Oryza sativa LOC_Os12g17910 – 60 kDa chaperonin alpha subunit

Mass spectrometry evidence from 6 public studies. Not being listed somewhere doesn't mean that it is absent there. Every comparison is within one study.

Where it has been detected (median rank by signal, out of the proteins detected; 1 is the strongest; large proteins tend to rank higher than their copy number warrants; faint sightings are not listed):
shoot — #80 of 4300 (1 study)
shoot (Oryza sativa with Rhizoctonia solani) — #85 of 4300 (1 study)
leaf — #96 of 4500 (4 studies, 47 to 160)
leaf (Oryza sativa with Magnaporthe oryzae) — #130 of 2300 (1 study)
leaf (Oryza sativa with Schizotetranychus oryzae) — #140 of 510 (1 study)
anther — #610 of 1700 (1 study)

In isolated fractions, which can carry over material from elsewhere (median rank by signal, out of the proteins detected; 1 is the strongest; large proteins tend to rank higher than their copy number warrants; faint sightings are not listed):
shoot, extracellular vesicles — #780 of 3900 (1 study)